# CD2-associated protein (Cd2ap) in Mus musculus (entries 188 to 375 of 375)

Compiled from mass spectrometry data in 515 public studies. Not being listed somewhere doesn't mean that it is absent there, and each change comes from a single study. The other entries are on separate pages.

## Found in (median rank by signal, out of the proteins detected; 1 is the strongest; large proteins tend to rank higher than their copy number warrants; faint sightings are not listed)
- T-cell blasts | rank 1900 of 4100 (1 study)
- T cells | rank 2400 of 6100 (3 studies, 2300 to 3700)
- aorta | rank 2000 of 4600 (2 studies, 1900 to 2200)
- macrophages | rank 2200 of 5500 (2 studies, 1900 to 2600)
- Neuro-2a cells | rank 2600 of 7200 (2 studies, 1800 to 3400)
- forepaw | rank 1800 of 3500 (1 study)
- blood progenitor cells | rank 2800 of 8300 (1 study)
- neural stem cells | rank 2400 of 6000 (2 studies, 690 to 4100)
- kidney tubules | rank 2400 of 6100 (2 studies)
- bone marrow monocytes | rank 2000 of 4100 (1 study)
- back skin | rank 1900 of 3600 (1 study)
- tendon | rank 1900 of 3600 (1 study)
- muscle | rank 1900 of 3500 (2 studies, 1400 to 2400)
- astrocytes | rank 2600 of 6800 (2 studies, 1100 to 4100)
- Y1 cells | rank 1800 of 3400 (1 study)
- MIN6 cells | rank 2400 of 5600 (2 studies, 2000 to 2800)
- right atrium | rank 2400 of 5500 (2 studies, 2300 to 2400)
- AML cells | rank 2400 of 5600 (1 study)
- peritoneal mast cells | rank 2200 of 4700 (1 study)
- gastric epithelial cells | rank 2200 of 4400 (1 study)
- induced regulatory T cells | rank 2000 of 3800 (1 study)
- brown adipose tissue | rank 2400 of 5300 (6 studies, 1900 to 2800)
- heart | rank 2600 of 5500 (9 studies, middle half 2200 to 3400)
- mini-oocytes | rank 2700 of 6000 (1 study)
- left ventricle | rank 2500 of 4800 (3 studies, 2400 to 2700)
- skeletal muscle | rank 2700 of 5600 (4 studies, 2500 to 3900)
- NCU10K cells | rank 2100 of 3600 (1 study)
- lung neutrophils | rank 2200 of 3800 (1 study)
- bone marrow | rank 3100 of 7600 (2 studies, 2600 to 3600)
- round spermatids | rank 2800 of 6100 (2 studies, 2500 to 3100)
- right ventricle | rank 2600 of 4900 (3 studies, 2400 to 2800)
- dorsal root ganglion | rank 3300 of 7900 (3 studies, 1100 to 3700)
- thalamus | rank 3400 of 8800 (1 study)
- Hoxb8-derived macrophages | rank 2600 of 5100 (2 studies, 2600 to 2700)
- heart left ventricle | rank 2600 of 5000 (3 studies, 2400 to 3300)
- preosteoclasts | rank 2800 of 5600 (1 study)
- cortical GFP-negative cells | rank 2100 of 3200 (1 study)
- bone marrow-derived dendritic cells | rank 2100 of 3200 (1 study)
- alveolar macrophages | rank 2400 of 4000 (1 study)
- cytotoxic T cells | rank 3100 of 6600 (5 studies, 2700 to 3400)
- striatum | rank 3300 of 7200 (4 studies, 2000 to 5200)
- circle of Willis | rank 2500 of 4000 (1 study)
- retina | rank 3100 of 6100 (2 studies, 3000 to 3200)
- adipose tissue | rank 3300 of 6500 (1 study)
- hippocampus | rank 3400 of 6700 (9 studies, middle half 3200 to 4100)
- cerebellum | rank 3400 of 6300 (2 studies, 2900 to 3800)
- calvarial osteoblasts | rank 3000 of 4800 (1 study)
- cortical neurons | rank 3600 of 6900 (3 studies, 3300 to 5900)
- hypothalamus | rank 3400 of 6300 (5 studies, 1900 to 4700)
- liver-recruited macrophages | rank 3000 of 4600 (1 study)
- activated CD4+ T cells | rank 3000 of 4600 (2 studies, 2900 to 3000)
- spinal cord stem cell cultures | rank 3800 of 7700 (1 study)
- lineage-negative bone marrow cells | rank 2800 of 4000 (1 study)
- cortex | rank 3600 of 6700 (1 study)
- natural killer cells | rank 3000 of 4600 (1 study)
- thoracic aorta | rank 4000 of 7900 (1 study)
- brain | rank 3800 of 6900 (14 studies, middle half 3100 to 4600)
- prefrontal cortex | rank 3700 of 6200 (1 study)
- mammary xenograft tumor (Homo sapiens with Mus musculus) | rank 4300 of 8100 (1 study)
- cerebral cortex | rank 4100 of 7200 (3 studies, 3000 to 4900)
- neocortex | rank 3500 of 5100 (1 study)
- γδT17 cells | rank 4000 of 6100 (1 study)
- blood myeloid cells | rank 4000 of 6000 (1 study)

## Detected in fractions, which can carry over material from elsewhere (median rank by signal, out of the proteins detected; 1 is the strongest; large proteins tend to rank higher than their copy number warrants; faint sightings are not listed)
- iKras PDAC cells, OOPS organic phase | rank 100 of 2600 (1 study)
- B16-F1 cells, extracellular vesicles | rank 140 of 1500 (1 study)
- RAW264.7 cells, exosomes | rank 160 of 790 (1 study)
- B16-F1R2 cells, extracellular vesicles | rank 230 of 1500 (1 study)
- B16-F10 cells, extracellular vesicles | rank 250 of 1400 (2 studies, 110 to 390)
- K7M2 cells, extracellular vesicles | rank 180 of 700 (1 study)
- pancreatic cancer cells, culture medium | rank 390 of 2800 (1 study)
- liver, mitochondria | rank 410 of 2000 (1 study)
- iKras PDAC cells, RNA-bound proteins (OOPS interface) | rank 440 of 2200 (1 study)
- dermal microvascular endothelial cells, extracellular vesicles | rank 610 of 3300 (1 study)
- embryonic fibroblasts, chromatin gradient fraction 4 | rank 480 of 1900 (1 study)
- embryonic stem cells, nucleus | rank 950 of 6700 (1 study)
- brain microvessels, microvascular fragments | rank 1200 of 9100 (1 study)
- MH-S cells, extracellular vesicles | rank 830 of 4300 (1 study)
- 8661 pancreatic cancer cells, culture medium | rank 670 of 2600 (1 study)
- liver, post-nuclear supernatant | rank 880 of 3800 (1 study)
- primary hepatocytes, culture medium | rank 770 of 2900 (1 study)
- pancreas, soluble fraction | rank 980 of 4000 (1 study)
- mesothelial cells, cytosol | rank 1100 of 4200 (1 study)
- lung, nuclear extract | rank 1600 of 7400 (1 study)
- kidney, nuclear extract | rank 1600 of 7200 (1 study)
- C2C12 cells, cytoplasm | rank 1600 of 6900 (1 study)
- small intestinal epithelial cells, cytosol | rank 1400 of 4900 (1 study)
- bone marrow, cytoplasm | rank 1800 of 7300 (1 study)

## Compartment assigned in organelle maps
- cytoplasm | liver

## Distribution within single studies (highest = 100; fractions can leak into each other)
- podocytes 100, glomerular endothelial cells 22, mesangial cells 13
- spleen 100, thymus 34, lung 26
- kidney 100, liver 54, brain 32
- small intestine 100, large intestine 92, kidney 86, spleen 67, down to brain 13
- sciatic nerve 100, paw skin 88, dorsal root ganglion 56, dorsal spinal cord 35
- fractions of 4T1 cells: small extracellular vesicles 100, large extracellular vesicles 22, blebbisomes 19, motile vesicles 18, down to 2800 g pellet 12

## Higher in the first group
- blastocyst vs full-grown oocyte — blastocysts from C57BL/6J female x PWK/PhJ male mice, cultured in vitro from 8-cell embryos vs full-grown oocytes of C57BL/6J female mice — 2.5-fold (n=2)
- Yamanaka factor induction (i4F-NES) vs control — cortex of E15.5 mouse embryos — 2.1-fold (n=4)
- Lrrc58 siRNA B vs scramble siRNA — primary hepatocytes isolated from mouse liver, cultured — 1.3-fold (n=5)
- Slc6a6 (TauT) knockout vs wild type — Lin-negative leukemia stem cells sorted from spleens of leukemic mice — 1.5-fold (n=5)
- hepatocyte Tsc1 knockout with RagA GTP vs wild type — livers of adult female mice after 24 h fasting — 2-fold (n=4)
- advanced NASH (fibrotic) vs normal — liver of mice — 1.5-fold (n=8)
- hepatocyte-specific Atg7 knockout vs control — cytoplasmic fraction of livers from 3-month-old C57BL/6 mice — 1.9-fold
- tirapazamine-resistant subline (kept in 5 µM tirapazamine) vs parental line — mouse MH22a hepatoma cells — 1.3-fold (n=3)
- postnatal day 5 vs day 2 — oocytes isolated from mouse ovaries — 2.5-fold (n=6)
- postnatal day 10 vs day 5 — oocytes isolated from mouse ovaries — 1.6-fold (n=6)
- voluntary wheel running vs sedentary, female mice at ZT16 — quadriceps muscle of young mice — 1.5-fold (n=3)
- Ypel5 conditional knockout vs wild type — sorted blood reticulocytes of mice — 1.4-fold (n=3)
- Ube2h conditional knockout (Vav1-Cre) vs wild type — sorted blood reticulocytes of mice — 2.2-fold (n=3)
- Maea conditional knockout (Vav1-Cre) vs wild type — sorted blood reticulocytes of mice — 2.1-fold (n=2)
- chronic hypoxia vs standard chow diet (normoxia) — right ventricle of adult mice — 1.5-fold (n=4)
- smooth muscle-specific LRP1 knockout vs wild type — superior mesenteric artery of 14-week-old mice — quantified only in LRP1 knockout (n=4)
- Mov10l1 conditional knockout vs littermate control — testes of adult mice — 1.7-fold (n=5)

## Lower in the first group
- TLR9 ligand added vs none, in wild-type B cells stimulated with anti-IgM and anti-CD40 — splenic CD23+ B cells from mice, purified and stimulated in vitro — 1.3-fold (n=4)
- anti-CD40 + IL-4 (40 h) vs naive — B cells purified from lymph nodes of adult C57BL/6 mice — 1.8-fold (n=3)
- anti-IgM + anti-CD40 (40 h) vs naive — B cells purified from lymph nodes of adult C57BL/6 mice — 1.5-fold (n=3)
- anti-IgM + anti-CD40 + IL-4 (40 h) vs naive — B cells purified from lymph nodes of adult C57BL/6 mice — 1.6-fold (n=3)
- anti-IgM + IL-4 (40 h) vs naive — B cells purified from lymph nodes of adult C57BL/6 mice — 1.5-fold (n=3)
- CD3/CD28 activation for 48 h vs non-stimulated, empty vector — primary CD4+ T cells from mice transduced with an empty vector — 1.7-fold (n=4)
- CD3/CD28 stimulation for 48 h vs not stimulated, Foxk1 knockout — CD8+ T cells from wild-type mice — 1.6-fold (n=4)
- epithelial Dhps deletion vs floxed control, both infected with Citrobacter rodentium — isolated colonic epithelial cells of mice — 2.6-fold (n=3)
- CRM12 C. rodentium-attached cells (6 dpi) vs uninfected — EpCAM+ colonic epithelial cells sorted from distal colon of C57BL/6 mice — 1.4-fold (n=3)
- CYLD-deficient vs wild-type, day 3 of reprogramming — mouse embryonic fibroblasts and early iPSC colonies during reprogramming with Yamanaka factors — 1.9-fold (n=3)
- CYLD-deficient vs wild-type, day 4 of reprogramming — mouse embryonic fibroblasts and early iPSC colonies during reprogramming with Yamanaka factors — 2.5-fold (n=3)
- TGFB1 vs untreated, in wild-type hepatocytes — conditioned medium (secretome) of cultured wild-type mouse hepatocytes — 2.1-fold (n=4)
- HPRT1 DsiRNA lipid nanoparticles vs no lipid nanoparticles, LDLR knockout — liver of mice — 4.6-fold (n=3)
- bleomycin vs saline, in Vcan heterozygous mice — lung tissue of mice — 1.7-fold (n=3)
- monocytic MDSC vs TAM — purified monocytic myeloid-derived suppressor cells differentiated ex vivo from bone marrow of C57BL/6 mice vs ex vivo differentiated bone marrow-derived myeloid cells of C57BL/6 mice cultured in B16F0-MCSF conditioned medium — 28-fold (n=3)
- 24 h 2D culture of primary hepatocytes vs whole liver — primary hepatocytes isolated from liver of adult male C57BL/6NTac mice and 2D-cultured vs liver of adult male C57BL/6NTac mice — 1.9-fold (n=8)
- early diplotene vs late pachytene spermatocytes — sorted male germ cells from mouse testis — 1.5-fold (n=3)

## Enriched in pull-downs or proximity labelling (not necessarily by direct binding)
- TH-Cre;Rosa26-TurboID biotinylated-protein pull-down vs wild-type without TurboID — streptavidin pull-downs from brainstem of adult mice — quantified only in TurboID mice (n=3)
- BirA*-Roquin-1 pull-down vs BirA* alone — streptavidin pull-downs of BirA*-fusion proximity labeling in mouse embryonic fibroblasts (MEFs) — 4.1-fold (n=4)
- HDAC6 pull-down in wild-type vs HDAC6 knockout cells, both unstressed — anti-HDAC6 pull-downs from mouse fibroblast cells — 2.3-fold (n=3)
- Homer1 intrabody-TurboID vs control TurboID — biotinylated proteins captured from hippocampal CA1 pyramidal neurons of mice — 6.5-fold (n=4)
- BirA*-p130Cas proximity labelling vs BirA* alone — streptavidin pull-downs of biotinylated proteins from mouse im-PSC-C2 pancreatic fibroblasts — 2.9-fold (n=3)
- Advillin-Cre TurboID vs Cre-negative control, both given biotin water — streptavidin pull-downs from plantar paw skin of adult mice fed biotin water — 2.9-fold (n=9)
- VCAM1 co-IP vs control IgG co-IP — anti-VCAM1 and control IgG co-immunoprecipitations from hippocampal synaptosomes of mice — quantified only in VCAM1 IP (n=4)

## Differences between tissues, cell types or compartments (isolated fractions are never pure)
- MoVes vs small EVs — extracellular vesicles from mouse 4T1 breast cancer cells — 4.7-fold lower (n=3)
- CD11b-high vs CD11b-low precursors, both from control mice — Mus musculus bone marrow monocytes — 1.6-fold higher (n=4)
- brain capillary fraction vs whole brain lysate — Mus musculus — 6.3-fold higher (n=4)
- isolated brain endothelial cells vs full brain tissue — Mus musculus — 12-fold higher (n=4)
- distal vs proximal colon epithelium — Mus musculus — 1.8-fold lower (n=4)
- dorsal spinal cord vs dorsal root ganglia — Mus musculus — 1.5-fold lower (n=6)
- kidney vs brain — Mus musculus — 3.1-fold higher (n=2)
- kidney vs liver, ZT4 — Mus musculus nuclear extract — 1.7-fold higher (n=3)
- kidney vs liver, ZT7 — Mus musculus nuclear extract — 2.4-fold higher (n=3)
- left atrium vs left ventricle — heart tissue of mice — 1.9-fold higher (n=3)
- liver vs brain — Mus musculus — 1.7-fold higher (n=2)
- lung vs liver, ZT7 — Mus musculus nuclear extract — 1.9-fold higher (n=3)
- lung vs liver, ZT10 — Mus musculus nuclear extract — 2.4-fold higher (n=3)
- podocytes vs endothelial cells — Mus musculus — 4.3-fold higher (n=5)
- right atrium vs right ventricle — heart tissue of mice — 1.8-fold higher (n=3)
- CD8+ vs CD4+ T-cell blast lysate — Mus musculus T-cell blasts — 2.1-fold lower (n=3)
- tendon vs central muscle — soleus muscle of mice, dissected into parts — 2.6-fold higher (n=4)
- tendon vs muscle-tendon junction — soleus muscle of mice, dissected into parts — 2.1-fold higher (n=4)
- thymus vs spleen — Mus musculus — 3-fold lower (n=3)

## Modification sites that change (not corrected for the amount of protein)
- S224 phosphorylation (Q9JLQ0): Fgfr2 lacking exon 18 overexpression vs GFP — mouse NMuMG mammary epithelial cells stably expressing the indicated construct — 1.7-fold lower (n=4)
- S232 phosphorylation (Q9JLQ0): pilocarpine-induced status epilepticus vs mock treatment, both 4 h after, diazepam given to both — hippocampus of adult male C57BL/6N mice — 2.1-fold higher (n=4)
- S233 phosphorylation (Q9JLQ0): JAK2 V617F vs wild-type JAK2, both untreated — mouse Ba/F3 pro-B cells expressing JAK2 — 3.4-fold lower (n=4)
- S233 phosphorylation (Q9JLQ0): pilocarpine-induced status epilepticus vs mock treatment, both 4 h after, diazepam given to both — hippocampus of adult male C57BL/6N mice — 1.4-fold higher (n=4)
- S233 phosphorylation (Q9JLQ0): pilocarpine-induced status epilepticus vs mock treatment, both 24 h after, diazepam given to both — hippocampus of adult male C57BL/6N mice — 1.5-fold higher (n=4)
- S404 phosphorylation (Q9JLQ0): insulin stimulation vs no insulin, both untreated — 3T3-L1 adipocytes differentiated in culture from fibroblasts — 2.3-fold higher (n=4)
- S404 phosphorylation (Q9JLQ0): insulin (100 nM, 10 min) vs no insulin, in control cells — mouse 3T3-L1 adipocytes differentiated in culture — 2.5-fold higher (n=6)
- S404 phosphorylation (Q9JLQ0): insulin (100 nM, 10 min) vs no insulin, in dexamethasone-treated cells — mouse 3T3-L1 adipocytes differentiated in culture — 2.6-fold higher (n=4)
- S404 phosphorylation (Q9JLQ0): insulin (100 nM, 10 min) vs no insulin, in MPQ-treated cells — mouse 3T3-L1 adipocytes differentiated in culture — 2.6-fold higher (n=4)
- S404 phosphorylation (Q9JLQ0): insulin (100 nM, 10 min) vs no insulin, in antimycin A-treated cells — mouse 3T3-L1 adipocytes differentiated in culture — 1.8-fold higher (n=4)
- S404 phosphorylation (Q9JLQ0): ruxolitinib and EPO vs EPO alone, wild-type JAK2 — mouse Ba/F3 pro-B cells expressing JAK2 — 1.6-fold lower (n=4)
- S404 phosphorylation (Q9JLQ0): 32 °C vs 37 °C, both in 350 mOsm/l medium — quiescent primary lung fibroblasts from mice, grown to confluence in culture — 1.6-fold lower (n=2)
- S458 phosphorylation (Q9JLQ0): insulin stimulation vs no insulin, both untreated — 3T3-L1 adipocytes differentiated in culture from fibroblasts — 1.5-fold higher (n=4)
- S458 phosphorylation (Q9JLQ0): insulin (100 nM, 10 min) vs no insulin, in control cells — mouse 3T3-L1 adipocytes differentiated in culture — 1.5-fold higher (n=6)
- S458 phosphorylation (Q9JLQ0): insulin (100 nM, 10 min) vs no insulin, in MPQ-treated cells — mouse 3T3-L1 adipocytes differentiated in culture — 2.2-fold higher (n=4)
- S458 phosphorylation (Q9JLQ0): insulin (100 nM, 10 min) vs no insulin, in antimycin A-treated cells — mouse 3T3-L1 adipocytes differentiated in culture — 1.5-fold higher (n=4)
- S458 phosphorylation (Q9JLQ0): TNF vs untreated, both insulin-stimulated — mouse 3T3-L1 adipocytes differentiated in culture — 1.6-fold higher (n=4)
- S458 phosphorylation (Q9JLQ0): TNF vs untreated, both unstimulated — mouse 3T3-L1 adipocytes differentiated in culture — 1.6-fold higher (n=4)
- S458 phosphorylation (Q9JLQ0): EPO vs untreated, wild-type JAK2 — mouse Ba/F3 pro-B cells expressing JAK2 — 2.6-fold lower (n=4)
- S458 phosphorylation (Q9JLQ0): ruxolitinib and EPO vs EPO alone, wild-type JAK2 — mouse Ba/F3 pro-B cells expressing JAK2 — 2.5-fold higher (n=4)
- S458 phosphorylation (Q9JLQ0): Ybx1 shRNA knockdown vs non-targeting shRNA — mouse Ba/F3 pro-B cells expressing JAK2 V617F — 1.5-fold lower (n=4)
- S458 phosphorylation (Q9JLQ0): Fgfr2 lacking exon 18 overexpression vs GFP — mouse NMuMG mammary epithelial cells stably expressing the indicated construct — 2.7-fold lower (n=4)
- S458 phosphorylation (Q9JLQ0): Fgfr2 lacking exon 18 vs full-length Fgfr2 — mouse NMuMG mammary epithelial cells stably expressing the indicated construct — 1.9-fold lower (n=4)
- S510 phosphorylation (Q9JLQ0): chronic insulin vs untreated, both insulin-stimulated — mouse 3T3-L1 adipocytes differentiated in culture — 1.6-fold higher (n=4)
- S510 phosphorylation (Q9JLQ0): full-length Fgfr2 overexpression vs GFP — mouse NMuMG mammary epithelial cells stably expressing the indicated construct — 1.5-fold lower (n=4)
- S510 phosphorylation (Q9JLQ0): Fgfr2 lacking exon 18 overexpression vs GFP — mouse NMuMG mammary epithelial cells stably expressing the indicated construct — 2-fold lower (n=4)
- S514 phosphorylation (Q9JLQ0): full-length Fgfr2 overexpression vs GFP — mouse NMuMG mammary epithelial cells stably expressing the indicated construct — 1.8-fold lower (n=4)
- S514 phosphorylation (Q9JLQ0): Fgfr2 lacking exon 18 overexpression vs GFP — mouse NMuMG mammary epithelial cells stably expressing the indicated construct — 2.5-fold lower (n=4)
- S580 phosphorylation (Q9JLQ0): long-acting glucagon analogue vs vehicle, chow diet — liver of mice — 1.6-fold higher (n=4)
- S580 phosphorylation (Q9JLQ0): 450 mOsm/l medium vs 350 mOsm/l control, both at 37 °C — quiescent primary lung fibroblasts from mice, grown to confluence in culture — 1.7-fold higher (n=2)
- S86 phosphorylation (Q9JLQ0): full-length Fgfr2 overexpression vs GFP — mouse NMuMG mammary epithelial cells stably expressing the indicated construct — 1.8-fold lower (n=4)
- T236 phosphorylation (Q9JLQ0): 4OHT induction of cRAF-ErT2 (2 h) vs non-induced, both with DMSO — Erk1-knockout, Erk2-null mouse embryonic stem cells expressing analogue-sensitive Erk2 Q103A and inducible cRAF-ErT2 — 6.1-fold higher (n=3)
- Y409 phosphotyrosine (Q9JLQ0): Fgfr2 lacking exon 18 vs full-length Fgfr2 — mouse NMuMG mammary epithelial cells stably expressing the indicated construct — 2.3-fold lower (n=3)
- Y88 phosphotyrosine (Q9JLQ0): Fgfr2 lacking exon 18 vs full-length Fgfr2 — mouse NMuMG mammary epithelial cells stably expressing the indicated construct — 2.3-fold lower (n=3)